fliD Flagellar hook-associated protein 2, Clostridioides difficile

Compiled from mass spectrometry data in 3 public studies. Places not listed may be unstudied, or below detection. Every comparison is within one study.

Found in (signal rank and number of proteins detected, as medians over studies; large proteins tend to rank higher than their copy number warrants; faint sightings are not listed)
* cultured cells (Clostridioides difficile with Agathobacter rectalis)  #450 of 1700 (1 study)
* cultured cells  #480 of 1600 (3 studies, 320 to 780)

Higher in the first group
* co-culture with Agathobacter rectalis vs mono-culture [Clostridioides difficile 630 grown anaerobically in mGAM medium]: 2-fold (n=4)